# Flagellar L-ring protein (flgH) in Pseudomonas putida

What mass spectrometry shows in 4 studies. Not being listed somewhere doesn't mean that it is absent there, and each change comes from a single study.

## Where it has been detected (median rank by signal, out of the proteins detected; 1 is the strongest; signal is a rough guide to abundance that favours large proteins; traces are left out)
cultured cells  #1400 of 3000 (2 studies, 1200 to 1500)

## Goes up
cells of engineered Pseudomonas putida KT2440 strains; evolved strain LSM1 vs parental strain JE3692, both in high sugar mixture medium: quantified only in Evolved sugar mix (n=4)

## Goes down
Pseudomonas putida KT2440 cells in early exponential growth; 30 mM NaF vs no NaF in PP_3125 deletion: 1.9× (n=3)
Pseudomonas putida KT2440 cells in early exponential growth; 0.2 mM NaF vs no NaF in crcB deletion: 2.4× (n=3)